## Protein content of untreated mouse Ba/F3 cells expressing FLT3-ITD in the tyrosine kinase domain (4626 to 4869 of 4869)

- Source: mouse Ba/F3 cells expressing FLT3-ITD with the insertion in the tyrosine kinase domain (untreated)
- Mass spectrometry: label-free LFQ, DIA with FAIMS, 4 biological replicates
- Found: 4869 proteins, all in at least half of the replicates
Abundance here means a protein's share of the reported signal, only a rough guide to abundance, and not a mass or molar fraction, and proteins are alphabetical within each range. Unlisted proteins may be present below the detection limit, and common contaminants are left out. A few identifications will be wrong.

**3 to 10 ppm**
- Aamdc – Mth938 domain-containing protein
- Aff4 – AF4/FMR2 family member 4
- Aktip – AKT-interacting protein
- Atf7 – Cyclic AMP-dependent transcription factor ATF-7
- Atg4b – Cysteine protease ATG4B
- Cda – Cytidine deaminase
- Cnot8 – CCR4-NOT transcription complex subunit 8
- Comtd1 – Catechol O-methyltransferase domain-containing protein 1
- Cyb5r1 – NADH-cytochrome b5 reductase 1
- Derpc – Decreased expression in renal and prostate cancer protein
- Dph7 – Diphthine methyltransferase
- Emilin1 – EMILIN-1
- Erlin1 – Erlin-1
- Fbxo5 – F-box only protein 5
- Gatb – Glutamyl-tRNA(Gln) amidotransferase subunit B, mitochondrial
- Gga1 – ADP-ribosylation factor-binding protein GGA1
- Glipr2 – Golgi-associated plant pathogenesis-related protein 1
- Gls2 – Glutaminase liver isoform, mitochondrial
- Gpalpp1 – GPALPP motifs-containing protein 1
- Gpatch4 – G patch domain-containing protein 4
- Haghl – Hydroxyacylglutathione hydrolase-like protein
- Hint3 – Adenosine 5'-monophosphoramidase HINT3
- Irak1 – Interleukin-1 receptor-associated kinase 1
- Itprip – Inositol 1,4,5-trisphosphate receptor-interacting protein
- Knl1 – Outer kinetochore KNL1 complex subunit KNL1
- Mbd2 – Methyl-CpG-binding domain protein 2
- Meak7 – MTOR-associated protein MEAK7
- Mlycd – Malonyl-CoA decarboxylase, mitochondrial
- Mt-Cyb – Cytochrome b
- Mtmr2 – Phosphatidylinositol-3,5-bisphosphate 3-phosphatase MTMR2
- Mtrf1l – Peptide chain release factor 1-like, mitochondrial
- Nab2 – NGFI-A-binding protein 2
- Nat9 – Alpha/beta-tubulin-N-acetyltransferase 9
- Ndufaf5 – Arginine-hydroxylase NDUFAF5, mitochondrial
- Nt5dc3 – 5'-nucleotidase domain-containing protein 3
- Nufip1 – FMR1-interacting protein NUFIP1
- Pi4k2b – Phosphatidylinositol 4-kinase type 2-beta
- Pick1 – PRKCA-binding protein
- Prepl – Prolyl endopeptidase-like
- Ptpn9 – Tyrosine-protein phosphatase non-receptor type 9
- Pttg1ip – Pituitary tumor-transforming gene 1 protein-interacting protein
- Rab22a – Ras-related protein Rab-22A
- Rab3d – Ras-related protein Rab-3D
- Rbis – Ribosomal biogenesis factor
- Rdh12 – Retinol dehydrogenase 12
- Ric1 – Guanine nucleotide exchange factor subunit RIC1
- Rogdi – Protein rogdi homolog
- Scmh1 – Polycomb protein SCMH1
- Sgk3 – Serine/threonine-protein kinase Sgk3
- Slc12a9 – Solute carrier family 12 member 9
- Slc43a2 – Large neutral amino acids transporter small subunit 4
- Slc9a8 – Sodium/hydrogen exchanger 8
- Slfn8 – Schlafen family member 8
- Ssh3 – Protein phosphatase Slingshot homolog 3
- Stk24 – Serine/threonine-protein kinase 24
- Stom – Stomatin
- Taf6l – TAF6-like RNA polymerase II p300/CBP-associated factor-associated factor 65 kDa subunit 6L
- Taok2 – Serine/threonine-protein kinase TAO2
- Tcf12 – Transcription factor 12
- Tfb2m – Dimethyladenosine transferase 2, mitochondrial
- Tiam1 – Rho guanine nucleotide exchange factor TIAM1
- Tonsl – Tonsoku-like protein
- Tox4/Tox3 – TOX high mobility group box family member 4
- Tra2a – Transformer-2 protein homolog alpha
- Trafd1 – TRAF-type zinc finger domain-containing protein 1
- Trappc13 – Trafficking protein particle complex subunit 13
- Trim14 – Tripartite motif-containing protein 14
- Trmt44 – Probable tRNA (uracil-O(2)-)-methyltransferase
- Tsen15 – tRNA-splicing endonuclease subunit Sen15
- Ubxn2b – UBX domain-containing protein 2B
- Uqcc3 – Ubiquinol-cytochrome-c reductase complex assembly factor 3
- Zbtb11 – Zinc finger and BTB domain-containing protein 11
- Zdhhc17 – protein S-acyltransferase
- Zfp62 – Zinc finger protein 62
- Zfp825 – Zinc finger protein 825
- Zmym5 – Zinc finger MYM-type protein 5

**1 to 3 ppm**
- 5730455P16Rik – Protein Njmu-R1
- Afmid – Kynurenine formamidase
- Akap11 – A kinase anchor protein 11
- Aldh3a1 – Aldehyde dehydrogenase, dimeric NADP-preferring
- Alms1 – Centrosome-associated protein ALMS1
- Antkmt – Adenine nucleotide translocase lysine N-methyltransferase
- Antxr2 – Anthrax toxin receptor 2
- Arhgap18 – Rho GTPase-activating protein 18
- Arhgap27 – Rho GTPase-activating protein 27
- Atp2c1 – Calcium-transporting ATPase type 2C member 1
- Atp6v0a2 – V-type proton ATPase 116 kDa subunit a 2
- Atrip – ATR-interacting protein
- Azi2 – 5-azacytidine-induced protein 2
- Brd9 – Bromodomain-containing protein 9
- Calcoco1 – Calcium-binding and coiled-coil domain-containing protein 1
- Camsap1 – Calmodulin-regulated spectrin-associated protein 1
- Capn7 – Calpain-7
- Casc3 – Protein CASC3
- Caskin2 – Caskin-2
- Ccdc174 – Coiled-coil domain-containing protein 174
- Ccnl2 – Cyclin-L2
- Cd180 – CD180 antigen
- Cdc20 – Cell division cycle protein 20 homolog
- Cdca2 – Cell division cycle-associated protein 2
- Cep131 – Centrosomal protein of 131 kDa
- Cep135 – Centrosomal protein of 135 kDa
- Chd6 – Chromodomain-helicase-DNA-binding protein 6
- Cnnm2 – Metal transporter CNNM2
- Cyp4f16 – Cytochrome P450 CYP4F16
- Daglb – Diacylglycerol lipase-beta
- Dctn5 – Dynactin subunit 5
- Ddx55 – ATP-dependent RNA helicase DDX55
- Dennd11 – DENN domain-containing protein 11
- Dennd1b – DENN domain-containing protein 1B
- Depdc5 – GATOR1 complex protein DEPDC5
- Dlgap4 – Disks large-associated protein 4
- Dot1l – Histone-lysine N-methyltransferase, H3 lysine-79 specific
- Eef1akmt2 – EEF1A lysine methyltransferase 2
- Erg28 – Ergosterol biosynthetic protein 28 homolog
- Faap100 – Fanconi anemia core complex-associated protein 100
- Fam241a – Uncharacterized protein FAM241A
- Fastkd5 – FAST kinase domain-containing protein 5, mitochondrial
- Fbxl18 – F-box and leucine-rich repeat protein 18
- Fbxo28 – F-box only protein 28
- Fbxo4 – F-box only protein 4
- Fmc1 – Protein FMC1 homolog
- Gatd1 – Glutamine amidotransferase-like class 1 domain-containing protein 1
- Gdpgp1 – GDP-D-glucose phosphorylase 1
- Ggct – Gamma-glutamylcyclotransferase
- Gtf2h5 – General transcription factor IIH subunit 5
- Gtpbp8 – GTP-binding protein 8
- Ice2 – Little elongation complex subunit 2
- Insr – Insulin receptor
- Itgb3bp – Centromere protein R
- Kansl2 – KAT8 regulatory NSL complex subunit 2
- Kansl3 – KAT8 regulatory NSL complex subunit 3
- Katnb1 – Katanin p80 WD40 repeat-containing subunit B1
- Kiaa0319l – Dyslexia-associated protein KIAA0319-like protein
- Kmt2a – Histone-lysine N-methyltransferase 2A
- Lcmt2 – tRNA wybutosine-synthesizing protein 4
- Lgalsl – Galectin-related protein
- Lrrc8a – Volume-regulated anion channel subunit LRRC8A
- Lrrc8d – Volume-regulated anion channel subunit LRRC8D
- Madd – MAP kinase-activating death domain protein
- Map4k2 – Mitogen-activated protein kinase kinase kinase kinase 2
- Mettl17 – Ribosome assembly protein METTL17, mitochondrial
- Micall2 – MICAL-like protein 2
- Mpnd – MPN domain-containing protein
- Mrm2 – rRNA methyltransferase 2, mitochondrial
- Mtnd5 – NADH-ubiquinone oxidoreductase chain 5
- Mybl2 – Myb-related protein B
- N4bp1 – NEDD4-binding protein 1
- Nck2 – Cytoplasmic protein NCK2
- Nckap5l – Nck-associated protein 5-like
- Nckipsd – NCK-interacting protein with SH3 domain
- Ndst2 – Bifunctional heparan sulfate N-deacetylase/N-sulfotransferase 2
- Nedd9 – Enhancer of filamentation 1
- Nelfe – Negative elongation factor E
- Nepro – Nucleolus and neural progenitor protein
- Nf1 – Neurofibromin
- Nf2 – Merlin
- Nkapd1 – NKAP domain containing 1
- Nr2c2 – Nuclear receptor subfamily 2 group C member 2
- Nrros – Transforming growth factor beta activator LRRC33
- Nsun6 – tRNA (cytosine(72)-C(5))-methyltransferase NSUN6
- Ntaq1 – Protein N-terminal glutamine amidohydrolase
- Paxx – Protein PAXX
- Pbx2 – Pre-B-cell leukemia transcription factor 2
- Pbxip1 – Pre-B-cell leukemia transcription factor-interacting protein 1
- Pdcd7 – Programmed cell death protein 7
- Pex13 – Peroxisomal membrane protein PEX13
- Phospho1 – Phosphoethanolamine/phosphocholine phosphatase
- Pias1 – E3 SUMO-protein ligase PIAS1
- Pibf1 – Progesterone immunomodulatory binding factor 1
- Pigo – GPI ethanolamine phosphate transferase 3, catalytic subunit
- Pigq – Phosphatidylinositol N-acetylglucosaminyltransferase subunit Q
- Pik3ca – Phosphatidylinositol 4,5-bisphosphate 3-kinase catalytic subunit alpha isoform
- Pja1 – E3 ubiquitin-protein ligase Praja-1
- Plpp6 – Polyisoprenoid diphosphate/phosphate phosphohydrolase PLPP6
- Pnpla6 – Patatin-like phospholipase domain-containing protein 6
- Polg – DNA polymerase subunit gamma-1
- Prag1 – Inactive tyrosine-protein kinase PRAG1
- Prr12 – Proline-rich protein 12
- Q3TEI4 – Uncharacterized protein C15orf39 homolog
- Rabl3 – Rab-like protein 3
- Rapgef1 – CRK SH3-binding GNRP
- Rapgef2 – Rap guanine nucleotide exchange factor 2
- Rnf4 – E3 ubiquitin-protein ligase RNF4
- Rpusd4 – Pseudouridylate synthase RPUSD4, mitochondrial
- Rufy3 – Protein RUFY3
- Sap30l – Histone deacetylase complex subunit SAP30L
- Sass6 – Spindle assembly abnormal protein 6 homolog
- Scamp3 – Secretory carrier-associated membrane protein 3
- Sdhaf2 – Succinate dehydrogenase assembly factor 2, mitochondrial
- Sdr39u1 – Epimerase family protein SDR39U1
- Selenok – Selenoprotein K
- Sfmbt2 – Scm-like with four MBT domains protein 2
- Shpk – Sedoheptulokinase
- Slc12a6 – Solute carrier family 12 member 6
- Slc15a4 – Solute carrier family 15 member 4
- Slc25a46 – Mitochondrial outer membrane protein SLC25A46
- Slc25a51 – Mitochondrial nicotinamide adenine dinucleotide transporter SLC25A51
- Slc44a2 – Choline transporter-like protein 2
- Sntb2 – Beta-2-syntrophin
- Snx15 – Sorting nexin-15
- Sp140 – Sp140 nuclear body protein
- Spata13 – Spermatogenesis-associated protein 13
- Suds3 – Sin3 histone deacetylase corepressor complex component SDS3
- Tbc1d17 – TBC1 domain family member 17
- Tefm – Transcription elongation factor, mitochondrial
- Tet2 – Methylcytosine dioxygenase TET2
- Timmdc1 – Complex I assembly factor TIMMDC1, mitochondrial
- Tmem131 – Transmembrane protein 131
- Tmem165 – Putative divalent cation/proton antiporter TMEM165
- Tmem9 – Proton-transporting V-type ATPase complex assembly regulator TMEM9
- Tpmt – Thiopurine S-methyltransferase
- Trim32 – E3 ubiquitin-protein ligase TRIM32
- Triobp – TRIO and F-actin-binding protein
- Tsc22d4 – TSC22 domain family protein 4
- Ttyh3 – Protein tweety homolog 3
- Ubl3 – Ubiquitin-like protein 3
- Ubn1 – Ubinuclein-1
- Ulk3 – Serine/threonine-protein kinase ULK3
- Ung – Uracil-DNA glycosylase
- Utp14b – U3 small nucleolar RNA-associated protein 14 homolog B
- Vps8 – Vacuolar protein sorting-associated protein 8 homolog
- Vrk2 – Serine/threonine-protein kinase VRK2
- Wdcp – WD repeat and coiled-coil-containing protein
- Wdr41 – WD repeat-containing protein 41
- Wdr83 – WD repeat domain-containing protein 83
- Xiap – E3 ubiquitin-protein ligase XIAP
- Yeats2 – YEATS domain-containing protein 2
- Yipf3 – Protein YIPF3
- Zfp217 – Zinc finger protein 217
- Zfp871 – Zinc finger protein 871
- Zfyve26 – Zinc finger FYVE domain-containing protein 26
- Zmat3 – Zinc finger matrin-type protein 3
- Znf281 – Zinc finger protein 281
- Znf385a – Zinc finger protein 385A
- Znf451 – E3 SUMO-protein ligase ZNF451
- Znf568 – Zinc finger protein 568
- Znf668 – Zinc finger protein 668
- Znf740 – Zinc finger protein 740
- Znf771 – Zinc finger protein 771
- Zscan26 – Zinc finger and SCAN domain-containing protein 26

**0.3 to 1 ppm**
- Lrrcc1 – Leucine-rich repeat and coiled-coil domain-containing protein 1
- Mprip – Myosin phosphatase Rho-interacting protein
- Znf865 – Zinc finger protein 865